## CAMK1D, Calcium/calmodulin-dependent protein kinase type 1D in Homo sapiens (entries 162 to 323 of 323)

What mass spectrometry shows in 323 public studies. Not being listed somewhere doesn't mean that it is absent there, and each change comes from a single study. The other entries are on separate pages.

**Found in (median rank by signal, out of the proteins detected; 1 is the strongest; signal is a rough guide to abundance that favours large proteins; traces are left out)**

* A549 cells — #3900 of 7900 (11 studies, middle half 3700 to 4300)
* subcutaneous adipose tissue — #2700 of 3900 (1 study)
* MEG-01 cells — #3800 of 7300 (2 studies, 3100 to 4400)
* midbrain organoids — #3500 of 6300 (1 study)
* GP2d cells — #3700 of 6700 (1 study)
* MDA-MB-231 cells — #3800 of 7000 (5 studies, 1700 to 6100)
* pancreatic islets — #3500 of 5800 (2 studies, 2900 to 4000)
* iPSC-derived microglia — #3800 of 6700 (2 studies, 3300 to 4200)
* peripheral blood mononuclear cells — #3700 of 6300 (3 studies, 1800 to 4400)
* cultured adipocytes — #3600 of 6000 (1 study)
* A549-ACE2 cells — #3700 of 6300 (1 study)
* KG-1 cells — #3700 of 6000 (1 study)
* A549 cells (Homo sapiens with Influenza A virus) — #4500 of 8800 (2 studies, 3700 to 5200)
* cancer cell lines — #4000 of 6900 (2 studies, 3800 to 4100)
* U937 cells — #3900 of 6800 (2 studies, 3700 to 4200)
* EBC-1 cells — #4000 of 7100 (1 study)
* U2OS cells — #4300 of 8000 (5 studies, 3500 to 5200)
* DU145 cells — #3800 of 6200 (2 studies, 3600 to 4000)
* LM2 cells — #4100 of 7100 (1 study)
* OCI-AML5 cells — #3800 of 5900 (1 study)
* pancreatic stroma — #3700 of 5300 (1 study)
* HCT116 cells — #4600 of 8400 (2 studies, 4100 to 5100)
* SKM-1 cells — #3900 of 6000 (1 study)
* SD-1 cells — #3800 of 5700 (1 study)
* MCF-7 cells — #4400 of 7400 (5 studies, 1900 to 4500)
* metastatic pancreatic ductal adenocarcinoma tumor — #4300 of 7000 (1 study)
* LS180 cells — #5300 of 11000 (1 study)
* liver spheroids — #4000 of 5900 (1 study)
* induced pluripotent stem cells — #4200 of 6700 (3 studies, 2000 to 4800)
* U1 cells (Homo sapiens with Human immunodeficiency virus 1) — #4200 of 6400 (1 study)
* NCI-H660 cells — #5000 of 9500 (1 study)
* synovial fibroblasts — #4000 of 6000 (1 study)
* pancreatic tumor — #4700 of 8200 (2 studies, 4600 to 4900)
* embryonic stem cells — #4800 of 8400 (2 studies)
* VCaP cells — #4400 of 7100 (1 study)
* HEK293 cells — #4600 of 7500 (8 studies, middle half 3900 to 4800)
* fibroblasts (Homo sapiens with human cytomegalovirus) — #4300 of 6600 (1 study)
* jejunal mucosa — #4300 of 6400 (1 study)
* osteosarcoma cells — #4600 of 7100 (1 study)
* RKO cells — #4700 of 7300 (3 studies, 4000 to 4800)
* giant cell tumor of bone cells — #4600 of 7000 (1 study)
* colon organoids — #4700 of 7500 (1 study)
* HAP1 cells — #4700 of 7200 (4 studies, 3100 to 4900)
* iPSC-derived neuronal cells — #4900 of 7600 (1 study)
* SEM cells — #5000 of 8100 (1 study)
* lymphoma cell lines — #5400 of 9100 (1 study)
* KBM-7 cells — #4900 of 7500 (1 study)
* iPSC-derived neural cells — #5200 of 8300 (1 study)
* cultured cancer cells — #5300 of 8300 (1 study)
* kidney tubular epithelial cells — #5600 of 9200 (1 study)
* KYSE-270 cells — #5300 of 8300 (1 study)
* H441 cells — #5100 of 7600 (1 study)
* K562 cells — #5400 of 8100 (1 study)
* BE(2)-C cells — #5100 of 7400 (1 study)
* lentoid bodies — #5500 of 8700 (1 study)
* 1321N1 cells — #6300 of 11000 (1 study)
* Merkel cell carcinoma xenograft tumor (Homo sapiens with Mus musculus) — #6300 of 11000 (1 study)
* mammary xenograft tumor (Homo sapiens with Mus musculus) — #5600 of 8100 (1 study)
* glioblastoma — #5600 of 8300 (2 studies, 4400 to 6900)
* iPSC-derived cardiomyocytes — #5800 of 8800 (2 studies, 4000 to 7600)
* T-REx-293 cells — #5900 of 8900 (1 study)
* LP-1 cells — #5600 of 8100 (1 study)
* PSN1 cells — #6200 of 8900 (1 study)
* D283 Med cells — #6400 of 9600 (1 study)
* SK-MEL-28 cells — #7100 of 11000 (1 study)

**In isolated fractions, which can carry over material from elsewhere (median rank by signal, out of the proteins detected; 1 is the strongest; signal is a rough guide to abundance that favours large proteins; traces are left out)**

* brain, sarkosyl-insoluble fraction — #230 of 2500 (1 study)
* frontal cortex, sarkosyl-insoluble fraction — #230 of 2100 (1 study)
* cerebral cortex, insoluble fraction — #320 of 1200 (1 study)
* brain white matter, myelin — #640 of 4600 (1 study)
* cerebral cortex, synaptoneurosomes — #800 of 5400 (1 study)
* AMO-1 cells, cell surface — #710 of 3400 (1 study)
* angular gyrus, sarkosyl-insoluble fraction — #1200 of 7500 (1 study)
* angular gyrus, Sarkosyl-soluble fraction — #1000 of 4000 (1 study)
* Jurkat cells, extracellular vesicles — #1100 of 4600 (1 study)
* spinal cord, synaptoneurosomes — #1500 of 5500 (1 study)

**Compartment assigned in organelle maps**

* cytosol — NCI-H1568 cells, Flp-In 293 cells, HEK293 cells, iNeurons, A549 cells

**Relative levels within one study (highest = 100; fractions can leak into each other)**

* haematopoietic and lymphoid cancer cell lines 100, bone cancer cell lines 82, prostate cancer cell lines 81, breast cancer cell lines 77, down to upper aerodigestive tract cancer cell lines 29
* HCC70 cells 100, HCC1187 cells 83, HCC1937 cells 54, BT-549 cells 44, down to MCF7 cells 24
* HCC1419 cells 100, HCC1143 cells 87, BT-20 cells 54, T47D cells 53, down to MCF7 cells 32
* HCC1599 cells 100, HCC2157 cells 53, HCC1937 cells 48, MDA-MB-468 cells 44, down to SUM185PE cells 26
* left atrium 100, right atrium 62, left ventricle 5
* ME-1 cells 100, ML-2 cells 78, SET-2 cells 59, RS4;11 cells 58, down to PLB-985 cells 10
* COR-L24 cells 100, TT cells 86, KYSE-270 cells 25
* Jurkat cells 100, HEK293T cells 54, SK-N-AS cells 40, CAL-33 cells 34
* RPE1 cells 100, U2OS cells 89, HEK293T cells 63, HCT116 cells 48
* SNU-387 cells 100, PH5CH hepatocytes 26, HuH-1 cells 22, HLF cells 20, down to Hep3B cells 14
* SNU-387 cells 100, PH5CH cells 26, PH5CH-LTm cells 23, HuH-1 cells 23, down to Hep3B cells 14

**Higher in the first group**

* human cerebral organoids derived from stem cells | day 43 vs day 0 of differentiation | 1.3-fold (n=4)
* human cerebral organoids derived from stem cells | day 70 vs day 0 of differentiation | 1.9-fold (n=4)
* human cerebral organoids derived from stem cells | day 120 vs day 0 of differentiation | 2-fold (n=4)
* colorectal cancer patient-derived organoid cells expanded in culture | interferon gamma (600 ng/ml, 48 h) vs DMSO vehicle control | 1.8-fold (n=3)
* 10-week cortical organoids differentiated from human induced pluripotent stem cells vs human induced pluripotent stem cells (UCLiOO017-A-1 line) | cortical organoids (IDMA medium) vs undifferentiated iPSCs | 8.8-fold (n=3)
* 10-week cortical organoids differentiated from human induced pluripotent stem cells vs human induced pluripotent stem cells (UCLiOO017-A-1 line) | cortical organoids (BrainPhys medium) vs undifferentiated iPSCs | 4.3-fold (n=3)
* embryoid bodies differentiated from human H9 embryonic stem cells vs human H9 embryonic stem cells | embryoid body differentiation vs undifferentiated stem cells | 1.9-fold (n=3)
* human EW-7 Ewing sarcoma cells with doxycycline-inducible EWSR1-FLI1 shRNA | doxycycline-induced EWSR1-FLI1 knockdown vs untreated | 1.9-fold (n=3)
* human HT29 colorectal cancer cells | PHD2 and GSTP1 double knockout vs control | 1.6-fold (n=3)
* proliferative early-passage human IMR90 lung fibroblasts | serum starvation (0.01% FBS, 1 day) vs complete medium | 3.7-fold (n=3)
* human hiPSC-derived Ngn2-induced neurons vs human hiPSCs | Ngn2-induced neurons (18 days) vs hiPSCs | 3.8-fold (n=2)
* H9 human embryonic stem cells differentiating into induced neurons by NGN2 induction | day 6 vs day 0 of neuronal differentiation | 1.5-fold (n=2)
* H9 human embryonic stem cells differentiating into induced neurons by NGN2 induction | day 8 vs day 0 of neuronal differentiation | 1.7-fold (n=2)
* H9 human embryonic stem cells differentiating into induced neurons by NGN2 induction | day 10 vs day 0 of neuronal differentiation | 1.7-fold (n=2)
* H9 human embryonic stem cells differentiating into induced neurons by NGN2 induction | day 12 vs day 0 of neuronal differentiation | 1.7-fold (n=2)
* human iPSC-derived NGN2-induced glial-free excitatory neurons (igNeurons) differentiated from iPSCs | day 40 neurons vs undifferentiated iPSCs | 3.7-fold (n=3)
* human iPSC-derived cells carrying doxycycline-inducible NGN2, cultured feeder-free | day 7 of neuronal induction vs undifferentiated iPSCs | 2.2-fold (n=3)
* human iPSC-derived cells carrying doxycycline-inducible NGN2, cultured feeder-free | day 14 of neuronal induction vs undifferentiated iPSCs | 5.9-fold (n=3)
* human induced pluripotent stem cells differentiated into keratinocytes in culture | passage 0 vs day 17 of differentiation | 3.3-fold (n=5)
* human KOLF2.1J iPSCs differentiated into neurons in culture | day 28 of neuronal differentiation vs undifferentiated iPSCs | quantified only in day 28 (n=5)
* kidney organoids differentiated from human induced pluripotent stem cells | day 34 vs day 22 of differentiation | 4.7-fold (n=3)
* cultured human lung endothelial cells | interferon gamma vs untreated | 7.2-fold (n=3)
* FACS-sorted green-labelled human M1B26 cells (transformed MCF10A derivative) vs FACS-sorted red-labelled human MCF10A breast epithelial cells | transformed M1B26 cells vs MCF10A cells | 1.9-fold (n=5)
* human MCF7 breast cancer cells | tamoxifen-resistant (TAMR) vs parental, both serum-starved and unstimulated | 2.8-fold (n=3)
* human MCF7 breast cancer cells | long-term estrogen-deprived (LTED) cells in their own estrogen-free medium vs parental cells in normal medium | 1.9-fold (n=3)
* human MCF7 breast cancer cells | tamoxifen-resistant (TAMR) cells with 4-hydroxytamoxifen vs parental cells in normal medium | 4.2-fold (n=3)
* human MCF7 breast cancer cells | long-term estrogen deprivation vs parental regular medium | 2.2-fold (n=3)
* human MDA-MB-231 breast cancer cells | palbociclib (7 days) vs DMSO, in serum-containing medium | 1.4-fold (n=2)
* human NCI-H510 small cell lung cancer cells with doxycycline-inducible ONECUT2 | ONECUT2 induction with doxycycline vs uninduced | 1.5-fold (n=4)
* human RC-K8 lymphoma cell clones | ZNF217 knockout vs wild type | 1.4-fold (n=4)
* human RPE1 cells arrested in G1 with palbociclib | palbociclib 6 days vs 2 days | 1.4-fold (n=3)
* human SH-SY5Y neuroblastoma cells | heterozygous USP7 knockout vs wild type, undifferentiated | 2-fold (n=3)
* human SW1222 colorectal cancer cells | hypoxia vs normoxia, both at pH 7.4 | 2.6-fold (n=3)
* intact dorsal forebrain-enriched telencephalic organoids grown from human H9 embryonic stem cells | day 60 vs day 40 | 1.3-fold (n=3)
* tissue-engineered human veins | reconditioning with whole blood vs decellularized | 1.4-fold (n=15)

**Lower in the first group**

* human 22Rv1 prostate cancer cells vs human RWPE-1 benign prostate epithelial cells | 22Rv1 prostate cancer cells vs benign RWPE-1 cells, both in MEM | quantified only in RWPE-1 MEM (n=3)
* adrenal gland tissue from children | adrenocortical tumour vs normal adrenal tissue | 2.1-fold (n=32)
* primary B cells isolated from human peripheral blood and cultured | EBV infection (2 days) vs uninfected | 1.8-fold (n=3)
* primary B cells isolated from human peripheral blood and cultured | EBV infection (4 days) vs uninfected | 1.9-fold (n=3)
* human clear cell renal cell carcinoma (ccRCC) cell line cells | STBD1 siRNA knockdown vs control siRNA | 1.7-fold (n=3)
* microdissected parenchymal regions of pancreas from pancreatic ductal adenocarcinoma patients | neoplastic parenchyma vs histologically healthy acinar parenchyma | 3.2-fold (n=9)
* human HCT116 colorectal cancer cells | BRG1 knockout after 8 months vs early time point | 1.9-fold (n=2)
* laser-microdissected inner epidermis (excluding stratum corneum) of human skin biopsies | lesional vs non-lesional skin of psoriasis patients | 1.7-fold (n=8)
* laser-microdissected inner epidermis (excluding stratum corneum) of human skin biopsies | lesional psoriasis skin vs healthy control skin | 1.7-fold (n=8)
* human induced pluripotent stem cells differentiated into keratinocytes in culture | day 17 of differentiation vs day 0 | 2.4-fold (n=5)
* human Jurkat T cells | activation for 6 h vs unstimulated | 2.5-fold (n=3)
* human Jurkat T cells | activation for 18 h vs unstimulated | 2.2-fold (n=3)
* human MCF-7 breast cancer cells FACS-sorted from 3D spheroids | co-culture with neural progenitor cells vs spheroids alone | 1.4-fold (n=4)
* in vitro polarized macrophages derived from blood monocytes of healthy donors | M1 polarization (LPS + IFN-gamma) vs M2 polarization (IL-4 + IL-13) | 3.1-fold (n=3)
* monocyte-derived myeloid cells from healthy human blood donors | CAF-induced MDSC vs immature dendritic cells | 4-fold (n=3)
* formalin-fixed paraffin-embedded pancreas tissue from people | acinar cell carcinoma vs normal | 1.7-fold (n=9)
* human PaTu-8902 pancreatic cancer cells | 5 uM brequinar (24 h) vs DMSO | 1.3-fold (n=3)
* human PC3 prostate cancer cells vs human RWPE-1 benign prostate epithelial cells | PC3 prostate cancer cells vs benign RWPE-1 cells, both in MEM | 2.4-fold (n=3)
* human ReNcell neural stem cells differentiated into neurons | day 3 vs day 0 of neuronal induction, 3D culture | 1.4-fold (n=2)
* human RPE1 cells arrested in G1 with palbociclib | enlarged cells vs contact-inhibited cells, both in palbociclib for 6 days | 1.8-fold (n=3)
* human RWPE-1 benign prostate epithelial cells | KSFM vs MEM culture medium in RWPE-1 cells | 2.7-fold (n=3)
* human SEM B-cell acute lymphoblastic leukemia cells carrying an auxin-inducible degron on CTCF | CTCF degradation by IAA (24 h) vs untreated | 1.5-fold (n=3)
* human SEM B-cell acute lymphoblastic leukemia cells carrying an auxin-inducible degron on CTCF | CTCF degradation by IAA (48 h) vs untreated | 1.7-fold (n=3)
* in vitro differentiated human SGBS adipocytes | 10 µM TBBPS vs DMSO (4 days) | quantified only in DMSO 4 days (n=4)
* human SH-SY5Y neuroblastoma cells | differentiated vs undifferentiated, wild type | 2.5-fold (n=3)
* human SH-SY5Y neuroblastoma cells | differentiation for 10 days vs undifferentiated, wild type | 3.3-fold (n=3)
* laser-microdissected grey matter of temporal cortex from human post-mortem brain | semantic dementia vs non-demented controls | 1.6-fold (n=22)
* human naive pluripotent stem cells differentiated in 2D culture toward trophectoderm | 2% DMSO vs N2B27 medium without DMSO | 1.6-fold
* human UM-Chor1 chordoma cells expressing Cas9 | TBXT-inhibiting DARPin D4 vs control DARPin E3_5, both with non-targeting sgRNA | 2.4-fold (n=3)
* human UM-Chor1 chordoma cells expressing Cas9 | TBXT-inhibiting DARPin D4 vs control DARPin E3_5, both with IGFBP3 knockout | 2.2-fold (n=3)

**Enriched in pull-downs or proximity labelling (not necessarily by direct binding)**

* streptavidin pull-downs from human HEK293T (Flp-In T-REx 293) cells with tetracycline-induced expression of the biotin ligase BirA*, grown with biotin | PSMC2-BirA* pull-down vs BirA* alone | 4.8-fold (n=4)
* XO44 probe pull-downs from human MV4-11 cells | 1 µM XO44 probe vs no probe (DMSO only) | quantified only in Probe only (n=2)

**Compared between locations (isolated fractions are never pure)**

* Homo sapiens CD4+ T cells | nucleus vs cytosol, resting cells | 2.3-fold lower (n=3)
* Homo sapiens CD4+ T cells | membrane/organelle fraction vs cytosol, resting cells | 2.9-fold lower (n=3)
* microdissected layers of human developing neocortex | cortical plate vs ventricular zone | 2.8-fold higher (n=4, technical repeats)
* human heart tissue biopsies from patients undergoing mitral valve surgery | left atrium vs left ventricle | 18-fold higher (n=3)
* Homo sapiens | hSYN1::dTomato+ neurons vs SOX2::EGFP+ progenitors at day 60 | 1.6-fold higher (n=3)
* Homo sapiens | ductal organoids vs exocrine tissue | quantified only in Exocrine tissue (n=2)
* Homo sapiens | islets vs exocrine tissue, non-pregnant | 3-fold lower (n=6)
* Homo sapiens | whole adipose tissue vs stromal vascular fraction | 2.2-fold higher (n=7)